**TG 16:1_38:3**

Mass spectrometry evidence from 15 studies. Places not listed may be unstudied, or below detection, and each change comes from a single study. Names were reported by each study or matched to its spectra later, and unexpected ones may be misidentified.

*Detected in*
- blood plasma (Homo sapiens): 4 studies
- liver (Mus musculus): 2 studies
- blood serum (Homo sapiens): 1 study
- umbilical cord blood plasma (Homo sapiens): 1 study
- MCF-7 cells (Homo sapiens): 1 study
- T-47D cells (Homo sapiens): 1 study
- A549 cells (Homo sapiens): 1 study
- bone marrow-derived macrophages (Mus musculus): 1 study
- liver tumor (Mus musculus): 1 study
- blood plasma (Mus musculus): 1 study
- white adipose tissue (Myotis lucifugus): 1 study
- liver (Rattus norvegicus): 1 study

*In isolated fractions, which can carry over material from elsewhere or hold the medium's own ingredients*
- SH-SY5Y cells, endolysosomes (Homo sapiens): 1 study

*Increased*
- bone marrow-derived macrophages from male C57BL/6J mice; TLR2 ligand (48 h) vs no ligand, both preloaded with acetylated LDL: 2× (n=4)
- bone marrow-derived macrophages from male C57BL/6J mice; TLR3 ligand (48 h) vs no ligand, both preloaded with acetylated LDL: 5× (n=4)
- bone marrow-derived macrophages from male C57BL/6J mice; TLR4 ligand (48 h) vs no ligand, both preloaded with acetylated LDL: 8.5× (n=4)
- bone marrow-derived macrophages from male C57BL/6J mice; TLR7 ligand (48 h) vs no ligand, both preloaded with acetylated LDL: 8.4× (n=4)
- bone marrow-derived macrophages from male C57BL/6J mice; TLR9 ligand (48 h) vs no ligand, both preloaded with acetylated LDL: 2.9× (n=4)
- bone marrow-derived macrophages differentiated in culture from C57BL/6J mice; TLR3 ligand (24 h) vs untreated: 2.2× (n=4)
- bone marrow-derived macrophages differentiated in culture from C57BL/6J mice; TLR4 ligand (24 h) vs untreated: 1.5× (n=4)
- bone marrow-derived macrophages differentiated in culture from C57BL/6J mice; TLR3 ligand (48 h) vs untreated: 12× (n=4)
- bone marrow-derived macrophages differentiated in culture from C57BL/6J mice; TLR4 ligand (48 h) vs untreated: 5.8× (n=4)
- bone marrow-derived macrophages differentiated in culture from C57BL/6J mice; TLR7 ligand (48 h) vs untreated: 2.5× (n=4)
- bone marrow-derived macrophages from C57BL/6J mice; TLR3 ligand (48 h) vs untreated: 19× (n=4)
- bone marrow-derived macrophages from C57BL/6J mice; TLR4 ligand (48 h) vs untreated: 6.5× (n=4)
- bone marrow-derived macrophages from C57BL/6J mice; TLR7 ligand (48 h) vs untreated: 4.9× (n=4)
- bone marrow-derived macrophages from C57BL/6J mice; TLR9 ligand (48 h) vs untreated: 2.2× (n=4)
- bone marrow-derived macrophages from C57BL/6J mice, wild-type; interferon-gamma vs untreated: 1.9× (n=4)
- bone marrow-derived macrophages from C57BL/6J mice, wild-type; TLR3 ligand vs untreated: 5.9× (n=4)
- bone marrow-derived macrophages from C57BL/6J mice, wild-type; TLR4 ligand vs untreated: 2.6× (n=4)
- bone marrow-derived macrophages from C57BL/6J mice, wild-type; TLR4 ligand plus interferon-gamma vs untreated: 7× (n=4); this study has 2 more such comparisons
- liver of adult male C57BL/6N mice; high fat diet vs control diet, both PBS injected: 5.7× (n=4)
- liver of adult male mice; chronic 10% CCl4 vs olive oil control: 1.9× (n=6)
- human MCF-7 breast cancer cells; palbociclib (200 nM, 7 days) vs DMSO: 1.6× (n=4)
- human MCF-7 breast cancer cells; giredestrant plus palbociclib (7 days) vs DMSO: 3.9× (n=4)

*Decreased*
- plasma of mice bearing A375 human melanoma xenografts; long-chain triglyceride ketogenic diet vs control diet: 2.1× (n=11)
- plasma of mice bearing A375 human melanoma xenografts; LCT-MCT ketogenic diet vs control diet: 1.9× (n=10)
- plasma of mice bearing WM3000 human melanoma xenografts; long-chain triglyceride ketogenic diet vs control diet: 2.1× (n=12)
- plasma of mice bearing WM3311 human melanoma xenografts; long-chain triglyceride ketogenic diet vs control diet: 1.7× (n=10)